## Saccharomyces cerevisiae TPK1 cAMP-dependent protein kinase type 1 [P06244]

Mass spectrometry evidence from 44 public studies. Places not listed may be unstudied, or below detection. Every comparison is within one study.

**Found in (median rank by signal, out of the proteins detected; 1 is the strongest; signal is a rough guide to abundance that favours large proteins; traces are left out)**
  cultured cells  rank 1700 of 3500 (39 studies, middle half 1200 to 2100)

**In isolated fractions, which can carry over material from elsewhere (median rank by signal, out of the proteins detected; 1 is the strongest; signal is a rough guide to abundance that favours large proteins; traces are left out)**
  cultured cells, vacuoles  rank 410 of 2000 (1 study)

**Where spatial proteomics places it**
  cytosol  yeast cells

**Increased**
  tunicamycin (4 h) vs untreated, in rpn4 deletion cells, in wild-type Saccharomyces cerevisiae cells grown in SCD medium: 1.6-fold (n=4)
  nitrogen limitation (C/N 50) vs carbon limitation, in Saccharomyces cerevisiae chemostat cultures at dilution rate 0.2 per hour: 1.3-fold (n=2)
  ethanol vs glucose as carbon source, wild type, in Saccharomyces cerevisiae cells: 3.9-fold (n=4)

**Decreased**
  2 h recovery vs YPE growth, wild type, in Saccharomyces cerevisiae cells: 1.7-fold (n=3)
  spe1 deletion vs wild type, both under 6 h nitrogen starvation, in Saccharomyces cerevisiae BY4741 yeast cells: 2.5-fold (n=4)
  rrp6 deletion vs wild type, both naive, in Saccharomyces cerevisiae BY4741 rrp6 deletion cells vs Saccharomyces cerevisiae BY4741 wild-type cells: 1.6-fold (n=4)

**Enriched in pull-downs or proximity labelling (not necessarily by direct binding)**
  HA-PUB1 mutant N pull-down vs background control pull-down, in anti-HA pull-downs from Saccharomyces cerevisiae cell lysates: 3.1-fold (n=5)
  GFP-Atg11 pull-down vs GFP alone, in anti-GFP pull-downs from phosphate-starved Saccharomyces cerevisiae cells: quantified only in Atg11 with Pho81 (n=4)

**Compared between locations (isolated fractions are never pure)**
  Elo3-isolated ER membranes vs whole cell lysate, in Saccharomyces cerevisiae cells expressing Elo3 bait grown in SCD complete medium: 1.5-fold lower (n=3)